== Oryza sativa CCT-beta (OsJ_19499) ==

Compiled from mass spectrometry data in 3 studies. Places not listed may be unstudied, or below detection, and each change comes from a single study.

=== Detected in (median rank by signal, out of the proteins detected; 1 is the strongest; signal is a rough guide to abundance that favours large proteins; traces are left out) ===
* cultured cells — rank 280 of 1900 (1 study)
* seed — rank 690 of 6000 (1 study)
* leaf — rank 920 of 7700 (2 studies, 440 to 1400)